FCGR3A (Low affinity immunoglobulin gamma Fc region receptor III-A) in Homo sapiens

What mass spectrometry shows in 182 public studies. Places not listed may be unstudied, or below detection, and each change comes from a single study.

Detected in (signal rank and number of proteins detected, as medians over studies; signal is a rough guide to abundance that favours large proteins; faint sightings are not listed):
* urine [#160 of 900 (13 studies, middle half 120 to 220)]
* blood neutrophils [#400 of 3800 (9 studies, middle half 180 to 1300)]
* neutrophils [#470 of 3800 (2 studies, 120 to 820)]
* sputum [#420 of 2600 (1 study)]
* white blood cells [#400 of 2100 (2 studies, 270 to 530)]
* bronchoalveolar lavage fluid [#390 of 1800 (5 studies, 230 to 990)]
* aqueous humor [#390 of 1300 (2 studies, 340 to 430)]
* follicular fluid [#340 of 980 (1 study)]
* blood serum [#230 of 440 (9 studies, middle half 220 to 270)]
* blood plasma [#230 of 420 (30 studies, middle half 210 to 270)]
* synovial fluid [#260 of 490 (1 study)]
* surgical drain fluid [#490 of 1700 (1 study)]
* amniotic fluid [#520 of 1700 (2 studies, 510 to 530)]
* lymph node perfusate [#480 of 1500 (1 study)]
* cerebrospinal fluid [#370 of 860 (16 studies, middle half 290 to 470)]
* gingival crevicular fluid [#380 of 880 (1 study)]
* uterine fluid [#680 of 2400 (1 study)]
* bile [#670 of 2000 (2 studies, 660 to 670)]
* red blood cells [#340 of 520 (2 studies, 330 to 360)]
* drain fluid [#590 of 1500 (1 study)]
* vitreous humor [#400 of 640 (1 study)]
* vertebral bone marrow [#470 of 760 (1 study)]
* intermediate monocytes [#1100 of 4100 (1 study)]
* microglia [#1500 of 7200 (1 study)]
* bronchoalveolar lavage fluid (Homo sapiens with Severe acute respiratory syndrome coronavirus 2) [#490 of 720 (1 study)]
* bile duct [#1300 of 4600 (1 study)]
* vertebra [#1500 of 5700 (1 study)]
* spleen [#1200 of 3200 (1 study)]
* tumor interstitial fluid [#1000 of 2200 (1 study)]
* aortic valve [#1500 of 3800 (1 study)]
* temporal artery [#1800 of 4200 (1 study)]
* bone marrow plasma cells [#1500 of 2800 (1 study)]
* lung tumor [#2400 of 6800 (2 studies, 1600 to 3200)]
* cardiac microtissues [#1500 of 2800 (1 study)]
* melanoma tumor [#1500 of 2700 (1 study)]
* olfactory mucosa [#1800 of 3300 (1 study)]
* monocytes [#1800 of 3000 (1 study)]
* head and neck squamous cell carcinoma tumor [#3100 of 9200 (1 study)]
* carotid atherosclerotic plaque [#2200 of 4400 (1 study)]
* synovial membrane [#2900 of 7000 (1 study)]
* liver [#2500 of 4900 (11 studies, middle half 2200 to 2800)]
* monocyte-derived macrophages [#2800 of 5700 (4 studies, 1500 to 3900)]
* metastatic pancreatic ductal adenocarcinoma tumor [#3100 of 7000 (1 study)]
* oral squamous cell carcinoma [#2600 of 4600 (1 study)]
* breast [#3300 of 7300 (1 study)]
* skin [#2200 of 3400 (1 study)]
* ovarian tumor [#3900 of 8900 (1 study)]
* kidney [#3400 of 6400 (1 study)]
* craniopharyngioma [#3100 of 5300 (1 study)]
* adrenal gland [#3200 of 5600 (2 studies, 2300 to 4100)]
* pancreatic tumor [#3100 of 5100 (2 studies, 1700 to 4400)]
* peripheral blood leukemia cells [#3200 of 5500 (1 study)]
* lung [#4000 of 8300 (2 studies, 3700 to 4300)]
* heart [#2900 of 4400 (1 study)]
* skull [#3200 of 5100 (1 study)]
* peripheral blood AML blasts [#3300 of 5500 (1 study)]
* melanoma [#3100 of 4800 (1 study)]
* iPSC-derived macrophages [#3800 of 7200 (2 studies, 2900 to 4800)]
* colorectal tumor [#4200 of 8000 (2 studies, 3700 to 4700)]
* right atrium [#3500 of 5200 (1 study)]
* thoracic aorta [#4700 of 6800 (1 study)]
* breast tumor [#4700 of 6700 (1 study)]

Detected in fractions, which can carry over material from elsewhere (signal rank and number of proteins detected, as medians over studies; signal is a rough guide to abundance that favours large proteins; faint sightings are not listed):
* blood plasma, perchloric acid-soluble fraction [#65 of 660 (1 study)]
* monocytes, cell surface [#87 of 500 (1 study)]
* blood plasma, depleted of abundant proteins [#160 of 1000 (12 studies, middle half 130 to 200)]
* urine, extracellular vesicles [#350 of 2800 (2 studies, 150 to 550)]
* blood serum, depleted of abundant proteins [#200 of 730 (2 studies, 68 to 330)]

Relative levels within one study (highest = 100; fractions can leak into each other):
* Kupffer cells 100
* vertebra 100, skull 48, pelvis 48

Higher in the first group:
* extracellular vesicles isolated from human amniotic fluid | term vs second trimester gestation | 1.6-fold (n=6)
* blood plasma of children | MIS-C acute stage vs febrile viral infection | 2.5-fold (n=16)
* high-abundance-protein-depleted serum from adult humans | COVID-19 patients vs healthy controls | 2-fold (n=7)
* serum from human adults | ARDS vs healthy controls | 2.1-fold (n=5)
* engineered cardiac microtissues from human embryonic stem cell-derived cardiomyocytes and fibroblasts | hESC-macrophage engraftment vs no macrophages, day 3 | quantified only in Macrophage day 3 (n=7)
* cerebrospinal fluid from human patients | subarachnoid hemorrhage vs control | 1.6-fold (n=4)
* colorectal carcinoma tissue vs colorectal adenoma tissue | colorectal cancer vs adenoma | 1.9-fold (n=30)
* human iPSC-derived microglia-like cells | 1000 nM PTN vs untreated | 2.2-fold (n=4)
* liver tissue of adults | autoimmune hepatitis vs metabolic dysfunction-associated steatotic liver disease | 1.6-fold (n=15)
* full-thickness skin biopsies from leg wounds of healthy older adults | 2 days after wounding vs 1 day after wounding | 2.4-fold (n=14)
* full-thickness skin biopsies from leg wounds of healthy older adults | 7 days after wounding vs 1 day after wounding | 2.2-fold (n=14)
* sonicate fluid from arthroplasty components removed at revision surgery from people | periprosthetic joint infection vs non-infectious arthroplasty failure | 1.9-fold (n=24)

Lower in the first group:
* albumin-depleted amniotic fluid from pregnant women | about 31-33 weeks vs about 26 weeks of gestation | 1.7-fold (n=7)
* amniotic fluid supernatant from human fetal pregnancies | myelomeningocele vs healthy fetuses | 2.5-fold (n=18)
* blood plasma of children | MIS-C fully recovered vs MIS-C acute stage | 2.4-fold (n=8)
* cell surface-enriched proteins from primary human CD14+ monocytes cultured overnight | IFNα2a vs untreated | 2.1-fold (n=5)
* human iPSC-derived macrophages (KOLF2 line) differentiated in culture | LPS (6 h) vs unstimulated | 2.3-fold (n=3)
* liver tissue from patients with hepatocellular carcinoma | hepatocellular carcinoma tumor vs adjacent non-tumor tissue | 1.7-fold (n=124)
* surface proteins of human monocyte-derived macrophages differentiated in culture from CD14+ blood monocytes | interferon gamma (M1 polarisation) vs M-CSF-only control | 2-fold (n=2)
* surface proteins of human monocyte-derived macrophages differentiated in culture from CD14+ blood monocytes | interleukin-4 (M2a polarisation) vs M-CSF-only control | 8.4-fold (n=2)
* formalin-fixed paraffin-embedded soft tissue sarcoma tumours from patients | leiomyosarcoma vs undifferentiated pleomorphic sarcoma | 2.3-fold (n=10)
* formalin-fixed paraffin-embedded soft tissue sarcoma tumours from patients | synovial sarcoma vs undifferentiated pleomorphic sarcoma | 2.5-fold (n=8)
* urine of adult people | CKD stage 5 vs healthy controls | 9.3-fold (n=6)
* urine of adult people | CKD stage 5 vs CKD stage 1 | 7-fold (n=9)
* urine of people in living kidney transplantation | recipients 4 weeks after transplantation vs donors before transplantation | 1.9-fold (n=23)

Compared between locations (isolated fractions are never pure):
* Homo sapiens blood plasma | extracellular vesicles vs neat plasma | quantified only in plasma EVs (n=2, technical repeats)
* laser-microdissected epithelial cells from human fallopian tube lesions and high-grade serous carcinoma | FOXJ1-positive vs FOXJ1-negative epithelium | 2.5-fold lower (n=25)
* Homo sapiens | skull vs vertebra | 2-fold lower (n=15)